Retrotransposon protein, putative, Ty1-copia subclass, expressed (LOC_Os03g46770), Oryza sativa

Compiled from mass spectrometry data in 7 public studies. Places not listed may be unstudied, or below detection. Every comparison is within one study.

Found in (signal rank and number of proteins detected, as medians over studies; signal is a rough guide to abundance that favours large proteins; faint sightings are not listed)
- leaf (Oryza sativa with Magnaporthe oryzae) | no. 610 of 2300 (1 study)
- anther | no. 560 of 1700 (1 study)
- shoot | no. 960 of 4300 (1 study)
- leaf | no. 1100 of 2900 (5 studies, 370 to 3100)
- shoot (Oryza sativa with Rhizoctonia solani) | no. 1300 of 4300 (1 study)

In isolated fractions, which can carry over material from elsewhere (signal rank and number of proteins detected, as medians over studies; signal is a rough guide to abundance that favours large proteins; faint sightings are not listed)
- shoot, extracellular vesicles (Oryza sativa with Rhizoctonia solani) | no. 830 of 3300 (1 study)
- shoot, extracellular vesicles | no. 1200 of 3900 (1 study)